## Mus musculus Protein transport protein Sec31B (Sec31b)

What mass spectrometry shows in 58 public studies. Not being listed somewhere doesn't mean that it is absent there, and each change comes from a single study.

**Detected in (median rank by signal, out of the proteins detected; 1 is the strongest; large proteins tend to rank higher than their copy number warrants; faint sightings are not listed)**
• tendon; rank 200 of 3600 (1 study)
• heart infarct border zone; rank 200 of 2900 (1 study)
• pelvis; rank 570 of 6100 (1 study)
• forearm bone; rank 580 of 6400 (1 study)
• femur; rank 610 of 6200 (1 study)
• monocytic MDSCs; rank 480 of 1900 (1 study)
• urine; rank 510 of 2000 (1 study)
• heart left ventricle; rank 880 of 4700 (2 studies, 360 to 1400)
• heart; rank 910 of 4600 (15 studies, middle half 370 to 1900)
• calvaria; rank 940 of 4600 (1 study)
• rectus femoris muscle; rank 730 of 2700 (1 study)
• intestinal crypts; rank 1100 of 4100 (1 study)
• skeletal muscle; rank 1100 of 3200 (5 studies, 660 to 1700)
• left ventricle; rank 1400 of 4800 (4 studies, 500 to 2900)
• muscle-tendon junction; rank 1300 of 3400 (1 study)
• right ventricle; rank 1600 of 4900 (2 studies, 530 to 2800)
• AML cells; rank 1800 of 5600 (1 study)
• Hoxb8-derived macrophages; rank 1600 of 4300 (1 study)
• soleus muscle; rank 1700 of 4800 (5 studies, 99 to 2900)
• left atrium; rank 1800 of 5300 (2 studies, 600 to 3000)
• right atrium; rank 1800 of 5500 (2 studies, 520 to 3200)
• splenic CD4+ T cells; rank 1000 of 1700 (1 study)
• aorta; rank 1600 of 4000 (2 studies, 1100 to 2100)
• NIH-3T3 cells; rank 2700 of 6200 (2 studies, 1200 to 4200)
• MEF cells; rank 2500 of 5100 (1 study)
• quadriceps muscle; rank 2400 of 4700 (2 studies, 2200 to 2600)
• gastrocnemius muscle; rank 2500 of 4100 (3 studies, 1300 to 3300)
• diaphragm; rank 3400 of 6100 (1 study)
• mini-oocytes; rank 3400 of 6000 (1 study)
• CD4+ T cells; rank 3600 of 6200 (2 studies, 2800 to 4400)

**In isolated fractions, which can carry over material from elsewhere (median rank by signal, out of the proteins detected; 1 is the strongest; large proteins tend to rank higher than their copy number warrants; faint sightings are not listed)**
• heart, membranes; rank 55 of 2700 (1 study)
• pancreatic cancer cells, culture medium; rank 800 of 2800 (1 study)
• gastrocnemius muscle, soluble fraction; rank 1200 of 4300 (1 study)

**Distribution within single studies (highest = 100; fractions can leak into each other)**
• skeletal muscle 100, heart 58

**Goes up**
• Rbm20 P635L knock-in vs wild type [NP-40 soluble fraction of left ventricles of 14-17 week old mice]: 1.7× (n=6)
• HCC recurrence vs no recurrence [distant normal liver tissue of mice with hepatocellular carcinoma]: 2× (n=7)
• osmotic stress (sucrose 450 mosm/L, 24 h) vs control medium, both mock transfected [mouse embryonic fibroblast (MEF) cells]: 2.1× (n=5)
• Mov10l1 conditional knockout vs littermate control [testes of adult mice]: 2.9× (n=5)

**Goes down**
• polypharmacy vs control, old females [left ventricle of old female C57BL/6JArc mice]: 1.8× (n=5)
• postnatal day 15 vs day 10 [oocytes isolated from mouse ovaries]: 2.2× (n=6)
• Pkp2 conditional knockout vs control [right ventricle of mice]: 1.7× (n=5)
• high-fat diet, L-NAME and chronic hypoxia vs standard chow diet [right ventricle of adult mice]: 1.6× (n=4)
• chronic hypoxia vs standard chow diet (normoxia) [right ventricle of adult mice]: 1.6× (n=4)
• chronic hypoxia added to high-fat diet and L-NAME vs high-fat diet and L-NAME alone [right ventricle of adult mice]: 1.6× (n=5)
• activated (CD11a-positive) vs control (CD11a-negative) CD4+ T cells, in wild-type mice [flow-sorted splenic CD4+ T cells from Plasmodium chabaudi-infected mice at day 6 of infection]: 2× (n=3)
• activated (CD11a-positive) vs control (CD11a-negative) CD4+ T cells, in P2rx7 knockout mice [flow-sorted splenic CD4+ T cells from Plasmodium chabaudi-infected mice at day 6 of infection]: 1.8× (n=3)

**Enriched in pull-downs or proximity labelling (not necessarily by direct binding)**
• anti-EZH2 pull-down vs IgG control [immunoprecipitates from the cytoplasmic fraction of mouse B16 melanoma cells]: quantified only in EZH2 IP (n=3)
• BMAL1 pull-down vs IgG, nucleoplasmic fraction at ZT8 [pull-downs from nucleoplasmic fractions of livers of wild-type mice vs pull-downs from pooled nucleoplasmic and nucleolar fractions of livers of wild-type mice]: 2.5× (n=4)
• BMAL1 pull-down vs IgG, nucleolar fraction at ZT8 [pull-downs from nucleolar fractions of livers of wild-type mice vs pull-downs from pooled nucleoplasmic and nucleolar fractions of livers of wild-type mice]: 2.6× (n=4)

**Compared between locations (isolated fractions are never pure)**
• tendon vs central muscle [soleus muscle of mice, dissected into parts]: 71× higher (n=4)
• tendon vs muscle-tendon junction [soleus muscle of mice, dissected into parts]: 80× higher (n=4)